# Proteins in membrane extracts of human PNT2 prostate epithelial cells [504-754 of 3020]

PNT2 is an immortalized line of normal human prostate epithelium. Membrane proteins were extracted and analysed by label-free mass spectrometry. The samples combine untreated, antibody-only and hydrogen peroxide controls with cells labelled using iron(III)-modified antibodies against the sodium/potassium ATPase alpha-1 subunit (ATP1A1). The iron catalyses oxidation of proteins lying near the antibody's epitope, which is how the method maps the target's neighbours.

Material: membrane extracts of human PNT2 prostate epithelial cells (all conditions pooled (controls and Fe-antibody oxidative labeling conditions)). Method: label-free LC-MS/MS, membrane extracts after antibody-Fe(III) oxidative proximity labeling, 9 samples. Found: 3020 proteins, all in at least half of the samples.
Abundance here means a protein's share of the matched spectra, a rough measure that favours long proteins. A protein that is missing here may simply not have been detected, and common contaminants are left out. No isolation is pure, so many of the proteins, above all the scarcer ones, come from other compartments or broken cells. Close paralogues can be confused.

504. MTOR (Serine/threonine-protein kinase mTOR)  0.048%, annotated in: lysosome and endoplasmic reticulum
505. PDS5B (Sister chromatid cohesion protein PDS5 homolog B)  0.048%, annotated in: nucleus
506. WDR3 (WD repeat-containing protein 3)  0.047%, annotated in: nucleus and nucleolus
507. RPL36 (Large ribosomal subunit protein eL36)  0.047%, annotated in: cytoplasm and cytosol
508. RPS10 (Small ribosomal subunit protein eS10)  0.047%, annotated in: cytoplasm and nucleus
509. LNPEP (Leucyl-cystinyl aminopeptidase)  0.047%, annotated in: cell membrane and secreted
510. MELTF (Melanotransferrin)  0.047%, annotated in: cell membrane
511. LMF2 (Lipase maturation factor 2)  0.047%, annotated in: endoplasmic reticulum
512. SLC4A2 (Anion exchange protein 2)  0.046%, annotated in: apical cell membrane and basolateral cell membrane
513. RAB1A (Ras-related protein Rab-1A)  0.046%, annotated in: Golgi and endoplasmic reticulum
514. RPS17 (Small ribosomal subunit protein eS17)  0.046%, annotated in: cytoplasm and nucleus
515. COX5A (Cytochrome c oxidase subunit 5A, mitochondrial)  0.046%, annotated in: mitochondrion
516. NCAPG (Condensin complex subunit 3)  0.046%, annotated in: nucleus and cytoplasm
517. LDLR (Low-density lipoprotein receptor)  0.046%, annotated in: cell membrane and membrane
518. SCARB2 (Lysosome membrane protein 2)  0.046%, annotated in: lysosome
519. CERS2 (Ceramide synthase 2)  0.046%, annotated in: endoplasmic reticulum
520. TOMM22 (Mitochondrial import receptor subunit TOM22 homolog)  0.046%, annotated in: mitochondrion
521. MT-CO2 (Cytochrome c oxidase subunit 2)  0.045%, annotated in: mitochondrion
522. AP2M1 (AP-2 complex subunit mu)  0.045%, annotated in: cell membrane and membrane
523. SSR4 (Translocon-associated protein subunit delta)  0.045%, annotated in: endoplasmic reticulum
524. LPCAT1 (Lysophosphatidylcholine acyltransferase 1)  0.045%, annotated in: endoplasmic reticulum and Golgi
525. PCYOX1 (Prenylcysteine oxidase 1)  0.045%, annotated in: lysosome
526. EIF3CL/EIF3C (Eukaryotic translation initiation factor 3 subunit C-like protein)  0.045%, annotated in: cytoplasm
527. PDCD6IP (Programmed cell death 6-interacting protein)  0.045%, annotated in: cytoplasm and cytosol
528. HNRNPR (Heterogeneous nuclear ribonucleoprotein R)  0.045%, annotated in: nucleus and microsome
529. SLC25A22 (Mitochondrial glutamate carrier 1)  0.045%, annotated in: mitochondrion
530. RPL23A (Large ribosomal subunit protein uL23)  0.045%, annotated in: cytoplasm and nucleus
531. MACF1 (Microtubule-actin cross-linking factor 1, isoforms 1/2/3/4/5)  0.045%, annotated in: cytoplasm and cytoskeleton
532. QSOX2 (Sulfhydryl oxidase 2)  0.045%, annotated in: membrane and secreted
533. RBM39 (RNA-binding protein 39)  0.044%, annotated in: nucleus
534. GNB1 (Guanine nucleotide-binding protein G(I)/G(S)/G(T) subunit beta-1)  0.044%
535. BPNT2 (Golgi-resident adenosine 3',5'-bisphosphate 3'-phosphatase)  0.044%, annotated in: Golgi
536. FARSA (Phenylalanine--tRNA ligase alpha subunit)  0.044%, annotated in: cytoplasm
537. GNAI3 (Guanine nucleotide-binding protein G(i) subunit alpha-3)  0.044%, annotated in: cytoplasm and cell membrane
538. XPO5 (Exportin-5)  0.044%, annotated in: nucleus and cytoplasm
539. SLC25A12 (Electrogenic aspartate/glutamate antiporter SLC25A12, mitochondrial)  0.044%, annotated in: mitochondrion
540. CPD (Carboxypeptidase D)  0.044%, annotated in: cell membrane
541. TLN1 (Talin-1)  0.044%, annotated in: cell projection and ruffle membrane
542. PLOD2 (Procollagen-lysine,2-oxoglutarate 5-dioxygenase 2)  0.044%, annotated in: rough endoplasmic reticulum membrane
543. HSPA9 (Stress-70 protein, mitochondrial)  0.044%, annotated in: mitochondrion and nucleus
544. STIM1 (Stromal interaction molecule 1)  0.044%, annotated in: cell membrane and endoplasmic reticulum
545. SCAMP3 (Secretory carrier-associated membrane protein 3)  0.044%, annotated in: membrane
546. PGRMC2 (Membrane-associated progesterone receptor component 2)  0.044%, annotated in: membrane and nucleus
547. ABCE1 (ATP-binding cassette sub-family E member 1)  0.044%, annotated in: cytoplasm and mitochondrion
548. SPTAN1 (Spectrin alpha chain, non-erythrocytic 1)  0.044%, annotated in: cytoplasm and cytoskeleton
549. SPCS2 (Signal peptidase complex subunit 2)  0.043%, annotated in: endoplasmic reticulum
550. EBP (3-beta-hydroxysteroid-Delta(8),Delta(7)-isomerase)  0.043%, annotated in: endoplasmic reticulum and nucleus
551. SUN2 (SUN domain-containing protein 2)  0.043%, annotated in: nucleus and endosome membrane
552. EPPK1 (Epiplakin)  0.043%, annotated in: cytoplasm and cytoskeleton
553. UGGT1 (UDP-glucose:glycoprotein glucosyltransferase 1)  0.043%, annotated in: endoplasmic reticulum
554. RPLP1 (Large ribosomal subunit protein P1)  0.043%
555. SLC27A4 (Long-chain fatty acid transport protein 4)  0.043%, annotated in: endoplasmic reticulum
556. TBL2 (Transducin beta-like protein 2)  0.043%
557. KIAA2013 (Uncharacterized protein KIAA2013)  0.043%, annotated in: membrane
558. RPL37A (Large ribosomal subunit protein eL43)  0.043%, annotated in: cytoplasm
559. UQCRFS1 (Cytochrome b-c1 complex subunit Rieske, mitochondrial)  0.043%, annotated in: mitochondrion
560. EDC4 (Enhancer of mRNA-decapping protein 4)  0.043%, annotated in: cytoplasm and p-body
561. ENDOD1 (Endonuclease domain-containing 1 protein)  0.043%, annotated in: secreted
562. SEPTIN2 (Septin-2)  0.043%, annotated in: cytoplasm and cytoskeleton
563. RPL31 (Large ribosomal subunit protein eL31)  0.043%, annotated in: cytoplasm
564. ABHD12 (Lysophosphatidylserine lipase ABHD12)  0.043%, annotated in: endoplasmic reticulum
565. ARL8B (ADP-ribosylation factor-like protein 8B)  0.043%, annotated in: late endosome membrane and lysosome
566. MCM5 (DNA replication licensing factor MCM5)  0.043%, annotated in: nucleus and chromosome
567. NUP133 (Nuclear pore complex protein Nup133)  0.043%, annotated in: nucleus and nuclear pore complex
568. RPS24 (Small ribosomal subunit protein eS24)  0.042%, annotated in: cytoplasm and nucleus
569. OGDH (2-oxoglutarate dehydrogenase complex component E1)  0.042%, annotated in: mitochondrion and nucleus
570. TMEM97 (Sigma intracellular receptor 2)  0.042%, annotated in: rough endoplasmic reticulum membrane and nucleus
571. EPS8L2 (Epidermal growth factor receptor kinase substrate 8-like protein 2)  0.042%, annotated in: cytoplasm and cell projection
572. U2SURP (U2 snRNP-associated SURP motif-containing protein)  0.042%, annotated in: nucleus
573. AHCTF1 (Protein ELYS)  0.042%, annotated in: cytoplasm and nucleus
574. FANCI (Fanconi anemia group I protein)  0.042%, annotated in: nucleus and cytoplasm
575. GPAA1 (GPI-anchor transamidase component GPAA1)  0.042%, annotated in: endoplasmic reticulum
576. NNT (NAD(P) transhydrogenase, mitochondrial)  0.042%, annotated in: mitochondrion
577. DYSF (Dysferlin)  0.042%, annotated in: cell membrane and sarcolemma
578. NOC4L (Nucleolar complex protein 4 homolog)  0.042%, annotated in: nucleus and nucleolus
579. LGALS3 (Galectin-3)  0.042%, annotated in: cytoplasm and nucleus
580. STX5 (Syntaxin-5)  0.042%, annotated in: endoplasmic reticulum and Golgi
581. ACTR2 (Actin-related protein 2)  0.041%, annotated in: cytoplasm and cytoskeleton
582. CHP1 (Calcineurin B homologous protein 1)  0.041%, annotated in: nucleus and cytoplasm
583. DDX27 (Probable ATP-dependent RNA helicase DDX27)  0.041%, annotated in: nucleus and nucleolus
584. F11R (Junctional adhesion molecule A)  0.041%, annotated in: cell junction and tight junction
585. FAR1 (Fatty acyl-CoA reductase 1)  0.041%, annotated in: peroxisome
586. ELOVL5 (Very long chain fatty acid elongase 5)  0.041%, annotated in: endoplasmic reticulum and cell projection
587. THEM6 (Protein THEM6)  0.041%, annotated in: secreted
588. RPS26 (Small ribosomal subunit protein eS26)  0.041%, annotated in: cytoplasm and cytosol
589. HIP1R (Huntingtin-interacting protein 1-related protein)  0.041%, annotated in: cytoplasm and perinuclear region
590. EXOSC10 (Exosome complex component 10)  0.041%, annotated in: cytoplasm and nucleus
591. VARS1 (Valine--tRNA ligase)  0.041%
592. CAVIN1 (Caveolae-associated protein 1)  0.041%, annotated in: membrane and caveola
593. GOLIM4 (Golgi integral membrane protein 4)  0.041%, annotated in: Golgi and endosome membrane
594. NUP188 (Nucleoporin NUP188)  0.041%, annotated in: nucleus and nuclear pore complex
595. MAN1B1 (Endoplasmic reticulum mannosyl-oligosaccharide 1,2-alpha-mannosidase)  0.041%, annotated in: endoplasmic reticulum
596. TARDBP (TAR DNA-binding protein 43)  0.041%, annotated in: nucleus and cytoplasm
597. PEX14 (Peroxisomal membrane protein PEX14)  0.041%, annotated in: peroxisome
598. M6PR (Cation-dependent mannose-6-phosphate receptor)  0.041%, annotated in: lysosome
599. NUCB1 (Nucleobindin-1)  0.04%, annotated in: Golgi and cytoplasm
600. TBL3 (Transducin beta-like protein 3)  0.04%, annotated in: nucleus and nucleolus
601. DDX47 (Probable ATP-dependent RNA helicase DDX47)  0.04%, annotated in: nucleus and nucleolus
602. PTPRF (Receptor-type tyrosine-protein phosphatase F)  0.04%, annotated in: membrane
603. GOSR2 (Golgi SNAP receptor complex member 2)  0.04%, annotated in: Golgi and endoplasmic reticulum
604. DDRGK1 (DDRGK domain-containing protein 1)  0.04%, annotated in: endoplasmic reticulum
605. LYN (Tyrosine-protein kinase Lyn)  0.04%, annotated in: cell membrane and nucleus
606. C1QBP (Complement component 1 Q subcomponent-binding protein, mitochondrial)  0.04%, annotated in: mitochondrion and nucleus
607. FKBP8 (Peptidyl-prolyl cis-trans isomerase FKBP8)  0.04%, annotated in: mitochondrion
608. EMC3 (ER membrane protein complex subunit 3)  0.04%, annotated in: endoplasmic reticulum
609. KHSRP (Far upstream element-binding protein 2)  0.04%, annotated in: nucleus and cytoplasm
610. BUB3 (Mitotic checkpoint protein BUB3)  0.04%, annotated in: nucleus and chromosome
611. LAMTOR1 (Ragulator complex protein LAMTOR1)  0.04%, annotated in: lysosome and late endosome membrane
612. GOLM1 (Golgi membrane protein 1)  0.039%, annotated in: Golgi
613. RALY (RNA-binding protein Raly)  0.039%, annotated in: nucleus
614. REEP5 (Receptor expression-enhancing protein 5)  0.039%, annotated in: endoplasmic reticulum and sarcoplasmic reticulum membrane
615. ADAM9 (Disintegrin and metalloproteinase domain-containing protein 9)  0.039%, annotated in: cell membrane and secreted
616. ALG8 (Dolichyl pyrophosphate Glc1Man9GlcNAc2 alpha-1,3-glucosyltransferase)  0.039%, annotated in: endoplasmic reticulum
617. PODXL (Podocalyxin)  0.039%, annotated in: apical cell membrane and cell projection
618. DHRS1 (Dehydrogenase/reductase SDR family member 1)  0.039%, annotated in: endoplasmic reticulum
619. GNB2 (Guanine nucleotide-binding protein G(I)/G(S)/G(T) subunit beta-2)  0.039%, annotated in: cytoplasm and perinuclear region
620. NOL6 (Nucleolar protein 6)  0.039%, annotated in: nucleus and nucleolus
621. SEC24C (Protein transport protein Sec24C)  0.039%, annotated in: cytoplasmic vesicle and copii-coated vesicle membrane
622. ZFPL1 (Zinc finger protein-like 1)  0.039%, annotated in: Golgi
623. LRRC8E (Volume-regulated anion channel subunit LRRC8E)  0.039%, annotated in: cell membrane and endoplasmic reticulum
624. ADGRE5 (Adhesion G protein-coupled receptor E5)  0.039%, annotated in: cell membrane and secreted
625. ECPAS (Proteasome adapter and scaffold protein ECM29)  0.039%, annotated in: endoplasmic reticulum and endosome
626. RPL29 (Large ribosomal subunit protein eL29)  0.039%, annotated in: cytoplasm
627. TOP2B (DNA topoisomerase 2-beta)  0.039%, annotated in: nucleus and nucleolus
628. ELOVL1 (Very long chain fatty acid elongase 1)  0.038%, annotated in: endoplasmic reticulum
629. PES1 (Pescadillo homolog)  0.038%, annotated in: nucleus and nucleolus
630. TIMM50 (Mitochondrial import inner membrane translocase subunit TIM50)  0.038%, annotated in: mitochondrion and nucleus
631. EIF5A (Eukaryotic translation initiation factor 5A-1)  0.038%, annotated in: cytoplasm and nucleus
632. RTCB (RNA-splicing ligase RtcB homolog)  0.038%, annotated in: nucleus and cytoplasm
633. STX12 (Syntaxin-12)  0.038%, annotated in: endosome membrane and Golgi
634. PTDSS1 (Phosphatidylserine synthase 1)  0.038%, annotated in: endoplasmic reticulum
635. ATP5MG (ATP synthase F(0) complex subunit g, mitochondrial)  0.038%, annotated in: mitochondrion
636. SLC1A5 (Neutral amino acid transporter B(0))  0.038%, annotated in: cell membrane and melanosome
637. TUFM (Elongation factor Tu, mitochondrial)  0.038%, annotated in: mitochondrion
638. ATP5PD (ATP synthase peripheral stalk subunit d, mitochondrial)  0.038%, annotated in: mitochondrion
639. APEX1 (DNA repair nuclease/redox regulator APEX1)  0.038%, annotated in: nucleus and nucleolus
640. TSPO (Translocator protein)  0.038%, annotated in: mitochondrion
641. EIF3B (Eukaryotic translation initiation factor 3 subunit B)  0.038%, annotated in: cytoplasm and stress granule
642. LSR (Lipolysis-stimulated lipoprotein receptor)  0.038%, annotated in: cell membrane and cell junction
643. CLCC1 (Chloride channel CLIC-like protein 1)  0.038%, annotated in: endoplasmic reticulum
644. CDCP1 (CUB domain-containing protein 1)  0.038%, annotated in: cell membrane and secreted
645. SEC61B (Protein transport protein Sec61 subunit beta)  0.038%, annotated in: endoplasmic reticulum
646. SLC39A7 (Zinc transporter SLC39A7)  0.037%, annotated in: endoplasmic reticulum and Golgi
647. VRK1 (Serine/threonine-protein kinase VRK1)  0.037%, annotated in: nucleus and cytoplasm
648. RER1 (Protein RER1)  0.037%, annotated in: Golgi
649. PON2 (Serum paraoxonase/arylesterase 2)  0.037%, annotated in: membrane
650. MPRIP (Myosin phosphatase Rho-interacting protein)  0.037%, annotated in: cytoplasm and cytoskeleton
651. RALA (Ras-related protein Ral-A)  0.037%, annotated in: cell membrane and cleavage furrow
652. SCYL1 (N-terminal kinase-like protein)  0.037%, annotated in: cytoplasm and cytoskeleton
653. NDUFA9 (NADH dehydrogenase [ubiquinone] 1 alpha subcomplex subunit 9, mitochondrial)  0.037%, annotated in: mitochondrion
654. SON (Protein SON)  0.037%, annotated in: nucleus
655. AP1B1 (AP-1 complex subunit beta-1)  0.037%, annotated in: Golgi and cytoplasmic vesicle
656. CLUH (Clustered mitochondria protein homolog)  0.037%, annotated in: cytoplasm and cytoplasmic granule
657. BRIX1 (Ribosome biogenesis protein BRX1 homolog)  0.037%, annotated in: nucleus and nucleolus
658. ABCF1 (ATP-binding cassette sub-family F member 1)  0.037%, annotated in: cytoplasm and nucleus
659. AP1G1 (AP-1 complex subunit gamma-1)  0.037%, annotated in: Golgi and cytoplasmic vesicle
660. DDX6 (Probable ATP-dependent RNA helicase DDX6)  0.037%, annotated in: cytoplasm and p-body
661. VCP (Transitional endoplasmic reticulum ATPase)  0.037%, annotated in: cytoplasm and cytosol
662. CEMIP2 (Cell surface hyaluronidase CEMIP2)  0.037%, annotated in: cell membrane
663. YIF1A (Protein YIF1A)  0.037%, annotated in: endoplasmic reticulum and Golgi
664. IFITM3 (Interferon-induced transmembrane protein 3)  0.037%, annotated in: cell membrane and late endosome membrane
665. MT-CO1 (Cytochrome c oxidase subunit 1)  0.036%, annotated in: mitochondrion
666. NF1 (Neurofibromin)  0.036%, annotated in: nucleus and nucleolus
667. ABCG2 (Broad substrate specificity ATP-binding cassette transporter ABCG2)  0.036%, annotated in: cell membrane and apical cell membrane
668. GOLGA5 (Golgin subfamily A member 5)  0.036%, annotated in: Golgi
669. SLC7A1 (High affinity cationic amino acid transporter 1)  0.036%, annotated in: cell membrane
670. MAPK1 (Mitogen-activated protein kinase 1)  0.036%, annotated in: cytoplasm and cytoskeleton
671. H3-3A (Histone H3.3)  0.036%, annotated in: nucleus and chromosome
672. TNPO1 (Transportin-1)  0.036%, annotated in: cytoplasm and nucleus
673. OCLN (Occludin)  0.036%, annotated in: cell membrane and cell junction
674. PCBP2 (Poly(rC)-binding protein 2)  0.036%, annotated in: nucleus and cytoplasm
675. UTRN (Utrophin)  0.036%, annotated in: postsynaptic cell membrane and cytoplasm
676. ATP1A3 (Sodium/potassium-transporting ATPase subunit alpha-3)  0.036%, annotated in: cell membrane
677. CLN6 (Ceroid-lipofuscinosis neuronal protein 6)  0.036%, annotated in: endoplasmic reticulum
678. GNA11 (Guanine nucleotide-binding protein subunit alpha-11)  0.036%, annotated in: cell membrane and cytoplasm
679. SYNE2 (Nesprin-2)  0.036%, annotated in: nucleus and sarcoplasmic reticulum membrane
680. PI4K2A (Phosphatidylinositol 4-kinase type 2-alpha)  0.035%, annotated in: Golgi and membrane raft
681. NCSTN (Nicastrin)  0.035%, annotated in: membrane and cytoplasmic vesicle membrane
682. ACSL1 (Long-chain-fatty-acid--CoA ligase 1)  0.035%, annotated in: mitochondrion and peroxisome
683. RAB10 (Ras-related protein Rab-10)  0.035%, annotated in: cytoplasmic vesicle membrane and Golgi
684. OCIAD2 (OCIA domain-containing protein 2)  0.035%, annotated in: endosome and mitochondrion
685. TM9SF4 (Transmembrane 9 superfamily member 4)  0.035%, annotated in: membrane and Golgi
686. FEN1 (Flap endonuclease 1)  0.035%, annotated in: nucleus and nucleolus
687. TMEM41B (Transmembrane protein 41B)  0.035%, annotated in: endoplasmic reticulum and endomembrane system
688. MYO1D (Unconventional myosin-Id)  0.035%, annotated in: cytoplasm and perikaryon
689. ANO10 (Anoctamin-10)  0.035%, annotated in: cell membrane
690. SLC29A1 (Equilibrative nucleoside transporter 1)  0.035%, annotated in: basolateral cell membrane and apical cell membrane
691. DERL1 (Derlin-1)  0.035%, annotated in: endoplasmic reticulum
692. PANX1 (Pannexin-1)  0.035%, annotated in: cell membrane and endoplasmic reticulum
693. MCM3 (DNA replication licensing factor MCM3)  0.035%, annotated in: nucleus and chromosome
694. QARS1 (Glutamine--tRNA ligase)  0.035%, annotated in: cytoplasm and cytosol
695. SLC35B2 (Adenosine 3'-phospho 5'-phosphosulfate transporter 1)  0.035%, annotated in: Golgi
696. HSP90AA1 (Heat shock protein HSP 90-alpha)  0.035%, annotated in: nucleus and cytoplasm
697. RRP1B (Ribosomal RNA processing protein 1 homolog B)  0.035%, annotated in: nucleus and nucleolus
698. FLOT1 (Flotillin-1)  0.035%, annotated in: cell membrane and endosome
699. TMX3 (Protein disulfide-isomerase TMX3)  0.034%, annotated in: endoplasmic reticulum
700. SF3B2 (Splicing factor 3B subunit 2)  0.034%, annotated in: nucleus
701. DDX56 (Probable ATP-dependent RNA helicase DDX56)  0.034%, annotated in: nucleus and nucleolus
702. COPB1 (Coatomer subunit beta)  0.034%, annotated in: cytoplasm and Golgi
703. SPINT1 (Kunitz-type protease inhibitor 1)  0.034%, annotated in: secreted and cytoplasm
704. INTS1 (Integrator complex subunit 1)  0.034%, annotated in: nucleus
705. LGALS3BP (Galectin-3-binding protein)  0.034%, annotated in: secreted and extracellular space
706. RIF1 (Telomere-associated protein RIF1)  0.034%, annotated in: nucleus and chromosome
707. PLIN3 (Perilipin-3)  0.034%, annotated in: lipid droplet and endosome membrane
708. LPCAT2 (Lysophosphatidylcholine acyltransferase 2)  0.034%, annotated in: endoplasmic reticulum and Golgi
709. PTGFRN (Prostaglandin F2 receptor negative regulator)  0.034%, annotated in: endoplasmic reticulum and Golgi
710. NOP9 (Nucleolar protein 9)  0.034%
711. MAVS (Mitochondrial antiviral-signaling protein)  0.034%, annotated in: mitochondrion and peroxisome
712. GLUD1 (Glutamate dehydrogenase 1, mitochondrial)  0.034%, annotated in: mitochondrion and endoplasmic reticulum
713. SLC25A17 (Peroxisomal membrane protein PMP34)  0.034%, annotated in: cytoplasm and peroxisome
714. YME1L1 (ATP-dependent zinc metalloprotease YME1L1)  0.034%, annotated in: mitochondrion
715. FNDC3B (Fibronectin type III domain-containing protein 3B)  0.034%, annotated in: membrane
716. RPF2 (Ribosome production factor 2 homolog)  0.034%, annotated in: nucleus and nucleolus
717. HS2ST1 (Heparan sulfate 2-O-sulfotransferase 1)  0.034%, annotated in: Golgi
718. RAP1A (Ras-related protein Rap-1A)  0.034%, annotated in: cell membrane and cytoplasm
719. CPNE3 (Copine-3)  0.034%, annotated in: nucleus and cytoplasm
720. DNAJB12 (DnaJ homolog subfamily B member 12)  0.034%, annotated in: endoplasmic reticulum and nucleus
721. SCO1 (Protein SCO1 homolog, mitochondrial)  0.034%, annotated in: mitochondrion
722. LRRC1 (Leucine-rich repeat-containing protein 1)  0.034%, annotated in: cytoplasm and membrane
723. TMEM209 (Transmembrane protein 209)  0.034%, annotated in: membrane and nucleus
724. RPL7L1 (Ribosomal protein uL30-like)  0.033%
725. LCLAT1 (Lysocardiolipin acyltransferase 1)  0.033%, annotated in: endoplasmic reticulum
726. ANKLE2 (Ankyrin repeat and LEM domain-containing protein 2)  0.033%, annotated in: endoplasmic reticulum
727. ENO1 (Alpha-enolase)  0.033%, annotated in: cytoplasm and cell membrane
728. MYO18A (Unconventional myosin-XVIIIa)  0.033%, annotated in: Golgi and cytoplasm
729. TMED4 (Transmembrane emp24 domain-containing protein 4)  0.033%, annotated in: endoplasmic reticulum
730. CCAR2 (Cell cycle and apoptosis regulator protein 2)  0.033%, annotated in: nucleus and cytoplasm
731. RPS20 (Small ribosomal subunit protein uS10)  0.033%, annotated in: cytoplasm
732. PSMC4 (26S proteasome regulatory subunit 6B)  0.033%, annotated in: cytoplasm and nucleus
733. ATP2B4 (Plasma membrane calcium-transporting ATPase 4)  0.033%, annotated in: cell membrane and cell projection
734. TMED5 (Transmembrane emp24 domain-containing protein 5)  0.033%, annotated in: endoplasmic reticulum and Golgi
735. RRAS2 (Ras-related protein R-Ras2)  0.033%, annotated in: cell membrane and Golgi
736. PXMP2 (Peroxisomal membrane protein 2)  0.033%, annotated in: peroxisome
737. STX7 (Syntaxin-7)  0.033%, annotated in: early endosome membrane
738. DAAM1 (Disheveled-associated activator of morphogenesis 1)  0.033%, annotated in: cytoplasm and cytoskeleton
739. CEBPZ (CCAAT/enhancer-binding protein zeta)  0.033%, annotated in: nucleus
740. EIF5B (Eukaryotic translation initiation factor 5B)  0.033%, annotated in: cytoplasm
741. OSBPL3 (Oxysterol-binding protein-related protein 3)  0.033%, annotated in: endoplasmic reticulum and cytoplasm
742. ODR4 (Protein odr-4 homolog)  0.032%, annotated in: membrane
743. MAGT1 (Dolichyl-diphosphooligosaccharide--protein glycosyltransferase subunit MAGT1)  0.032%, annotated in: cell membrane and endoplasmic reticulum
744. CLDN7 (Claudin-7)  0.032%, annotated in: cell membrane and basolateral cell membrane
745. RRS1 (Ribosome biogenesis regulatory protein homolog)  0.032%, annotated in: nucleus and nucleolus
746. BAG6 (Large proline-rich protein BAG6)  0.032%, annotated in: cytoplasm and cytosol
747. DNAJC13 (DnaJ homolog subfamily C member 13)  0.032%, annotated in: early endosome and early endosome membrane
748. ADSL (Adenylosuccinate lyase)  0.032%
749. GPAT3 (Glycerol-3-phosphate acyltransferase 3)  0.032%, annotated in: endoplasmic reticulum
750. ALG5 (Dolichyl-phosphate beta-glucosyltransferase)  0.032%, annotated in: endoplasmic reticulum
751. UNC93B1 (Protein unc-93 homolog B1)  0.032%, annotated in: endoplasmic reticulum and endosome
752. DHRS7B (Dehydrogenase/reductase SDR family member 7B)  0.032%, annotated in: endoplasmic reticulum
753. SRP68 (Signal recognition particle subunit SRP68)  0.032%, annotated in: cytoplasm and nucleus
754. SYMPK (Symplekin)  0.032%, annotated in: cytoplasm and cytoskeleton